RAF proto-oncogene serine/threonine-protein kinase (RAF1), Homo sapiens (entries 1 to 226 of 452)

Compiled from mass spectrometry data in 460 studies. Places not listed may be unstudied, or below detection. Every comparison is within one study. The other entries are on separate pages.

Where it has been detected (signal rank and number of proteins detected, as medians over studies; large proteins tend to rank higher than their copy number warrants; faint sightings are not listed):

- brain organoids (Homo sapiens with Oropouche virus): no. 1100 of 5200 (1 study)
- cancer cell lines: no. 1400 of 7300 (1 study)
- D283 Med cells: no. 1700 of 9600 (1 study)
- SK-N-BE(2) cells: no. 1600 of 7600 (1 study)
- LS1034 cells: no. 1700 of 7900 (1 study)
- JJN-3 cells: no. 1900 of 8400 (1 study)
- articular chondrocytes: no. 1800 of 7200 (1 study)
- embryoid bodies: no. 1800 of 7200 (1 study)
- HFFF2 cells: no. 1900 of 6700 (1 study)
- skeletal muscle: no. 1600 of 5100 (1 study)
- foreskin fibroblasts: no. 2000 of 7200 (1 study)
- OCI-Ly1 cells: no. 2200 of 7900 (1 study)
- Flp-In T-REx 293 cells: no. 2300 of 8300 (1 study)
- induced neurons: no. 2300 of 7600 (3 studies, 2300 to 2600)
- lymphoma cell lines: no. 2500 of 9100 (1 study)
- MRC-5 cells (Homo sapiens with Simian adenovirus Y25 with Severe acute respiratory syndrome coronavirus 2): no. 2000 of 5900 (1 study)
- SCC13 cells: no. 1800 of 4400 (1 study)
- iPSC-derived astrocytes (Homo sapiens with JC polyomavirus): no. 2400 of 7600 (1 study)
- KBM-7 cells: no. 2400 of 7500 (1 study)
- dermal fibroblasts: no. 2200 of 6400 (3 studies, 2100 to 5400)
- MOLT-4 cells: no. 2100 of 5600 (2 studies, 1500 to 2600)
- bone marrow plasma cells: no. 2100 of 5900 (1 study)
- sperm: no. 2300 of 6800 (2 studies, 1800 to 2800)
- NCI-H929 cells: no. 2600 of 8500 (1 study)
- placenta barrier model: no. 2400 of 7000 (1 study)
- iPSC-derived retinal pigment epithelium: no. 2500 of 7600 (1 study)
- prostate cancer cells: no. 2800 of 9600 (1 study)
- mesenchymal stem cells: no. 2400 of 6900 (2 studies, 2200 to 2500)
- PSN1 cells: no. 2700 of 8900 (1 study)
- cardiac organoids: no. 2300 of 6600 (1 study)
- DLD-1 cells: no. 2700 of 8900 (3 studies, 2500 to 4600)
- hESC-derived organoids: no. 2500 of 7200 (1 study)
- EA.hy926 cells: no. 2600 of 7900 (2 studies, 2100 to 3000)
- trophectoderm-like cells: no. 2700 of 8600 (1 study)
- T-ALL cells: no. 2600 of 7500 (1 study)
- OCI-AML2 cells: no. 2200 of 5200 (2 studies, 2000 to 2300)
- BT-20 cells: no. 2400 of 6000 (2 studies, 2300 to 2400)
- NB1 cells: no. 2800 of 8300 (2 studies, 2400 to 3100)
- SKOV3-IP1 cells: no. 2400 of 6300 (1 study)
- MRC-5 cells: no. 2100 of 4700 (2 studies)
- HLE-B3 cells: no. 2100 of 4600 (1 study)
- C-28/I2 cells: no. 1900 of 3800 (1 study)
- UPMM3 cells: no. 1800 of 3200 (1 study)
- OVCAR-8 cells: no. 2500 of 6300 (2 studies, 2300 to 2800)
- RKO cells: no. 2700 of 7000 (3 studies, 2600 to 3600)
- iPSC-derived dopaminergic neurons: no. 3000 of 8800 (1 study)
- neutrophils: no. 1800 of 3200 (1 study)
- KM12L4a cells: no. 2400 of 5600 (1 study)
- NALM-6 cells: no. 2900 of 8100 (1 study)
- blood neutrophils: no. 2100 of 4100 (5 studies, 1900 to 2600)
- NCI-H660 cells: no. 3200 of 9500 (1 study)
- UPMM2 cells: no. 1800 of 3000 (1 study)
- H441 cells: no. 2900 of 7700 (2 studies, 1700 to 4200)
- A2780 cells: no. 2900 of 7300 (3 studies, 2600 to 2900)
- HT-29 cells: no. 3100 of 8300 (4 studies, 2700 to 3600)
- iPSC-derived neuronal cells: no. 2900 of 7600 (1 study)
- MAST109 cells: no. 3200 of 8700 (1 study)
- luminal progenitor cells: no. 2600 of 5800 (1 study)
- SaOS-2 cells: no. 2900 of 7000 (1 study)
- 1321N1 cells: no. 3600 of 11000 (1 study)
- NCI-H1975 cells: no. 3100 of 7900 (1 study)
- HFF-1 cells: no. 3000 of 7200 (2 studies, 2600 to 3400)
- THP-1 cells: no. 2700 of 6100 (7 studies, 2500 to 3700)
- gingival fibroblasts (Homo sapiens with Human alphaherpesvirus 1): no. 2500 of 5200 (1 study)
- MM6 cells: no. 2700 of 5900 (1 study)
- A431 cells: no. 3100 of 8000 (2 studies, 1900 to 4400)
- BLM cells: no. 3100 of 7700 (1 study)
- kidney tubular epithelial cells: no. 3400 of 9200 (1 study)
- SK-MEL-147 cells: no. 3200 of 8000 (1 study)
- MOLM-13 cells: no. 2700 of 5800 (3 studies, 2500 to 3300)
- HCC1937 cells: no. 2300 of 4100 (1 study)
- neural stem cells: no. 3300 of 8400 (2 studies, 2600 to 4000)
- temporal artery: no. 2300 of 4200 (1 study)
- A549-ACE2 cells: no. 2700 of 5700 (1 study)
- MIA PaCa-2 cells: no. 3200 of 7800 (2 studies, 3100 to 3300)
- EBC-1 cells: no. 3000 of 7100 (1 study)
- LX-2 cells: no. 3100 of 7300 (2 studies, 2600 to 3600)
- HUVEC-CS cells: no. 2800 of 5900 (1 study)
- iPSC-derived neural cells: no. 3300 of 8300 (1 study)
- SCaBER cells: no. 2700 of 5400 (1 study)
- BJ-5ta cells: no. 3000 of 6400 (1 study)
- NT2-D1 cells: no. 2600 of 5000 (1 study)
- melanoma cells: no. 3200 of 7400 (1 study)
- skeletal muscle fibers: no. 2100 of 3200 (1 study)
- HFFF-TERT fibroblasts (Homo sapiens with Vaccinia virus): no. 3100 of 6900 (2 studies, 2700 to 3500)
- SiHa cells (Homo sapiens with Human papillomavirus type 16): no. 2300 of 3900 (1 study)
- meibomian gland carcinoma cells: no. 2300 of 3800 (1 study)
- Mast97 cells: no. 3500 of 8700 (1 study)
- SW1463 cells: no. 3500 of 8600 (1 study)
- SH-SY5Y cells: no. 3300 of 8000 (10 studies, middle half 3100 to 3900)
- SKM-1 cells: no. 2900 of 6000 (1 study)
- ML-2 cells: no. 2900 of 5800 (1 study)
- occipital artery: no. 2400 of 4200 (1 study)
- A549-ACE2 cells (Homo sapiens with Severe acute respiratory syndrome coronavirus 2): no. 2800 of 5700 (1 study)
- Huh7 cells (Homo sapiens with MERS coronavirus): no. 3100 of 6900 (1 study)
- U-937 cells: no. 3000 of 6100 (4 studies, 2500 to 3800)
- KCNR cells: no. 3600 of 8700 (1 study)
- LGG275 astrocytoma cells: no. 2800 of 5300 (1 study)
- HFFF-TERT fibroblasts: no. 3200 of 6900 (2 studies, 2800 to 3500)
- kidney: no. 3000 of 6400 (1 study)
- BT-474 cells: no. 3000 of 6100 (3 studies, 2400 to 3400)
- Mono-Mac-6 cells: no. 3000 of 6000 (1 study)
- ME-1 cells: no. 2900 of 5800 (1 study)
- IGROV1 cells: no. 2800 of 5200 (1 study)
- myocardium: no. 3000 of 6000 (1 study)
- HEK293T cells: no. 3200 of 7100 (19 studies, middle half 2800 to 3700)
- iPSC-derived cardiac cells: no. 3200 of 6800 (1 study)
- PL-21 cells: no. 2900 of 5700 (1 study)
- AML cells: no. 3000 of 6000 (3 studies, 1400 to 3300)
- Jurkat cells: no. 3400 of 7500 (6 studies, 2700 to 4100)
- A549-ACE2 cells (Homo sapiens with Severe acute respiratory syndrome-related coronavirus): no. 2900 of 5700 (1 study)
- SD-1 cells: no. 2900 of 5700 (1 study)
- MV4-11 cells: no. 3300 of 7000 (4 studies, 2500 to 4100)
- cultured cancer cells: no. 3600 of 8300 (1 study)
- HL-60 cells: no. 2900 of 5400 (3 studies, 2600 to 3100)
- embryonic stem cells: no. 3700 of 9000 (3 studies, 2500 to 4700)
- hTERT RPE-1 cells: no. 3500 of 7800 (2 studies, 3000 to 3900)
- MM.1S cells: no. 2900 of 5600 (8 studies, middle half 2500 to 3200)
- Huh7 cells (Homo sapiens with Severe acute respiratory syndrome coronavirus 2): no. 3400 of 7600 (1 study)
- thoracic aorta: no. 3200 of 6800 (1 study)
- THP-1 macrophages (Homo sapiens with Vaccinia virus): no. 3400 of 7200 (1 study)
- iPSC-derived neurons: no. 3300 of 6900 (5 studies, 2200 to 3700)
- pluripotent stem cell-derived neurons: no. 2500 of 4100 (1 study)
- SEM cells: no. 3600 of 8100 (1 study)
- iPSC-derived microglia: no. 3300 of 6700 (2 studies, 2100 to 4500)
- MDA-MB-231 cells: no. 3000 of 5800 (16 studies, middle half 2700 to 3900)
- pancreatic cancer cells: no. 3400 of 7000 (2 studies, 2800 to 4000)
- dental pulp stem cells: no. 2700 of 4400 (1 study)
- RS4;11 cells: no. 3100 of 5800 (1 study)
- retinal pigment epithelium: no. 3400 of 7100 (1 study)
- MCF10A cells: no. 3400 of 7300 (4 studies, 2700 to 3500)
- MDA-MB-231-LM2 cells: no. 3000 of 5600 (1 study)
- EOL-1 cells: no. 3100 of 5900 (1 study)
- U2OS cells: no. 3500 of 7500 (8 studies, middle half 2700 to 4100)
- monocyte-derived macrophages: no. 3100 of 5800 (2 studies, 2700 to 3500)
- MFM223 and MDA-MB-231 cells: no. 3400 of 6900 (1 study)
- glioblastoma cells: no. 3800 of 8700 (2 studies, 3300 to 4300)
- lung adenocarcinoma cells: no. 3400 of 7100 (2 studies, 3100 to 3700)
- SK-OV-3 cells: no. 2800 of 4900 (2 studies, 2400 to 3300)
- HFFF2 cells (Homo sapiens with Human betaherpesvirus 5): no. 3400 of 6800 (1 study)
- NB4 cells: no. 3200 of 6000 (1 study)
- A673 cells: no. 3100 of 5900 (2 studies, 2500 to 3800)
- SW620 cells: no. 3500 of 7200 (1 study)
- CaOV3 cells: no. 2900 of 5000 (1 study)
- neural progenitor cells: no. 3500 of 7300 (3 studies, 3100 to 3700)
- osteosarcoma cells: no. 3500 of 7100 (1 study)
- OCI-AML3 cells: no. 2900 of 5100 (2 studies, 2800 to 3000)
- Ewing sarcoma xenograft tumors (Homo sapiens with Mus musculus): no. 3100 of 5600 (1 study)
- RC-K8 cells: no. 3700 of 7800 (1 study)
- Huh7 cells (Homo sapiens with SARS coronavirus): no. 3300 of 6500 (1 study)
- Huh7 cells: no. 3600 of 7500 (8 studies, middle half 3400 to 4100)
- induced pluripotent stem cells: no. 3700 of 7900 (10 studies, middle half 2700 to 4100)
- LM3 cells: no. 3000 of 5300 (1 study)
- cortical organoids: no. 3300 of 6100 (1 study)
- SET-2 cells: no. 3200 of 5900 (1 study)
- liver spheroids: no. 3200 of 5900 (1 study)
- A375R cells: no. 3200 of 5600 (1 study)
- K562 cells: no. 3500 of 7100 (15 studies, middle half 2600 to 3700)
- NCI-H1568 cells: no. 3600 of 7200 (1 study)
- KG-1 cells: no. 3300 of 6000 (1 study)
- HUVEC: no. 4000 of 8900 (2 studies, 3100 to 4800)
- MDA-MB-468 cells: no. 3800 of 8200 (2 studies, 3700 to 3900)
- KG-1a cells: no. 3300 of 6000 (1 study)
- left ventricle: no. 3300 of 6100 (2 studies, 3100 to 3500)
- ES-2 cells: no. 2900 of 4800 (1 study)
- VL-17A cells: no. 3300 of 6100 (1 study)
- UT-7 cells: no. 3300 of 5900 (1 study)
- bone marrow mesenchymal stromal cells: no. 3300 of 5800 (1 study)
- right atrium: no. 3100 of 5200 (2 studies, 2600 to 3500)
- heart left ventricle: no. 3500 of 6800 (2 studies, 3400 to 3600)
- heart: no. 2800 of 4300 (2 studies, 2600 to 3000)
- granulosa cells: no. 3200 of 5700 (1 study)
- MCF-7 cells: no. 3500 of 6600 (13 studies, middle half 2400 to 3800)
- Ramos cells: no. 2900 of 4500 (3 studies, 2200 to 3000)
- OPM-2 cells: no. 3900 of 8100 (1 study)
- bone marrow mesenchymal stem cells: no. 3600 of 7100 (1 study)
- urothelial tumoroids: no. 2700 of 3800 (1 study)
- T47D cells: no. 3300 of 5700 (4 studies, 1800 to 4500)
- LP-1 cells: no. 3900 of 8100 (1 study)
- JHOC-5 cells: no. 3600 of 6900 (2 studies, 2300 to 4900)
- valve interstitial cells: no. 3800 of 7600 (1 study)
- LM2 cells: no. 3800 of 7400 (1 study)
- LPS141 cells: no. 3600 of 6600 (1 study)
- Kasumi-1 cells: no. 3400 of 5900 (1 study)
- SIG-M5 cells: no. 3300 of 5800 (1 study)
- MDA-MB-415 cells: no. 2800 of 4000 (1 study)
- umbilical vein endothelial cells: no. 3500 of 6200 (2 studies, 3100 to 3800)
- THP-1 macrophages: no. 3300 of 5500 (5 studies, 1400 to 3400)
- MD55A3 cells: no. 3900 of 7700 (1 study)
- bronchoalveolar lavage fluid: no. 3000 of 4600 (1 study)
- HMC3 cells: no. 4000 of 8200 (1 study)
- iPSC-derived midbrain progenitor cells: no. 3600 of 6700 (1 study)
- osteoblasts: no. 3700 of 7100 (1 study)
- iPSC-derived cardiomyocytes: no. 4100 of 8600 (2 studies, 3800 to 4400)
- SW480 cells: no. 4100 of 8500 (3 studies, 3900 to 4100)
- OCI-AML5 cells: no. 3400 of 5900 (1 study)
- T-REx-293 cells: no. 3700 of 7100 (2 studies, 2800 to 4600)
- bladder cancer cell lines: no. 3100 of 4900 (1 study)
- GP2d cells: no. 3500 of 6200 (1 study)
- left atrium: no. 3200 of 5300 (1 study)
- DKFZ-BT66 cells: no. 3400 of 5700 (1 study)
- iPSC-derived myoblasts: no. 3400 of 5700 (1 study)
- iPSC-derived cardioids: no. 3000 of 4600 (1 study)
- HepG2 cells: no. 4100 of 8200 (6 studies, 480 to 5800)
- A549 cells: no. 3800 of 7300 (14 studies, middle half 3400 to 4400)
- A549 cells (Homo sapiens with Influenza A virus): no. 3700 of 6800 (2 studies, 3100 to 4400)
- PLB-985 cells: no. 3500 of 5900 (1 study)
- HEK293 cells: no. 3800 of 7100 (22 studies, middle half 3300 to 4300)
- skin fibroblasts: no. 3100 of 4900 (4 studies, 1600 to 5200)
- SK-MEL-28 cells: no. 4700 of 11000 (1 study)
- A375 cells: no. 3700 of 6800 (7 studies, 2600 to 4100)
- liver: no. 3500 of 6100 (3 studies, 3400 to 4000)
- KURAMOCHI cells: no. 3200 of 5100 (1 study)
- cancer-associated fibroblasts: no. 3700 of 6700 (2 studies, 3200 to 4200)
- fibroblasts: no. 3900 of 7300 (3 studies, 2900 to 4100)
- PC-3 cells: no. 3800 of 6900 (5 studies, 2500 to 4700)
- pluripotent stem cells: no. 3400 of 5600 (1 study)
- QBI-293 cells: no. 3800 of 7000 (1 study)
- UM-UC-3 cells: no. 3300 of 5200 (1 study)
- jejunal enterocytes: no. 3600 of 6200 (1 study)
- telencephalic organoids: no. 3500 of 5900 (1 study)
- brain microvascular endothelial cells: no. 3300 of 5300 (1 study)
- Merkel cell carcinoma xenograft tumor (Homo sapiens with Mus musculus): no. 4700 of 11000 (1 study)
- HEK293T cells (Homo sapiens with Severe acute respiratory syndrome coronavirus 2): no. 3300 of 5200 (1 study)
- H1299 cells: no. 4000 of 7500 (2 studies, 3400 to 4600)
- HEL92.1.7 cells: no. 3500 of 5800 (1 study)